**PF3D7_1010300 Succinate dehydrogenase subunit 4, putative, Plasmodium falciparum**

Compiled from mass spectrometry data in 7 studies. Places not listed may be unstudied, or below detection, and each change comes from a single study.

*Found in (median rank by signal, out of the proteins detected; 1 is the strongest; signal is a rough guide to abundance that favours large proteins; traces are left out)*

  cultured cells	rank 93 of 3500 (3 studies, 54 to 190)
  cultured cells (Plasmodium falciparum with Homo sapiens)	rank 110 of 2500 (1 study)
  gametocytes	rank 220 of 4300 (1 study)
  asexual blood stage (Plasmodium falciparum with Homo sapiens)	rank 770 of 5900 (1 study)

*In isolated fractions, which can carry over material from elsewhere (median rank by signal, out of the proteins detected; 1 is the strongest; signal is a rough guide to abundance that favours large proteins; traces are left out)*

  gametocytes, 25-35% sucrose fraction	rank 360 of 1600 (1 study)
  gametocytes, 35-45% sucrose fraction	rank 450 of 1700 (1 study)
  gametocytes, 45-60% sucrose fraction	rank 460 of 1700 (1 study)

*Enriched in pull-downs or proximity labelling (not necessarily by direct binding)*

  rapalog-induced miniTurbo recruitment to PfVAP vs no rapalog, in streptavidin pull-downs from Plasmodium falciparum 3D7 blood-stage parasites expressing 2xFKBP-PfVAP and FRB-miniTurbo: 3.8× (n=3)